# VPE1 Vacuolar-processing enzyme beta-isozyme 1, Oryza sativa

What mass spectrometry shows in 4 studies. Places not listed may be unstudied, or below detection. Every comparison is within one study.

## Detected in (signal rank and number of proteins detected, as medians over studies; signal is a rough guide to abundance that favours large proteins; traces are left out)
• seed — no. 2100 of 6000 (1 study)
• leaf — no. 2400 of 7500 (3 studies, 2000 to 3400)
• shoot — no. 1800 of 4300 (1 study)
• shoot (Oryza sativa with Rhizoctonia solani) — no. 2000 of 4300 (1 study)

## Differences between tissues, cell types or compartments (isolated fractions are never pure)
• Oryza sativa | seed vs leaf | 1.8x higher (n=3)